== Uncharacterized protein YtlQ (ytlQ) in Bacillus subtilis ==

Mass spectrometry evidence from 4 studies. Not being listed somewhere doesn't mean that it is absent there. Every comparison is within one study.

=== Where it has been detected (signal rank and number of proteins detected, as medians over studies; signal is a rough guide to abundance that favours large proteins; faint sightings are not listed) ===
cultured cells; rank 1000 of 1700 (3 studies, 920 to 1500)
pellicle biofilm; rank 1400 of 2500 (1 study)

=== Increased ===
Bacillus subtilis 168 cells grown in LB | ymcA deletion vs wild type, late exponential phase | 1.6-fold (n=4)

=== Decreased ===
pellicle biofilm of Bacillus subtilis NCIB 3610 | 20 h vs 8 h of biofilm growth | 1.5-fold (n=3)
pellicle biofilm of Bacillus subtilis NCIB 3610 | 32 h vs 8 h of biofilm growth | 2.1-fold (n=3)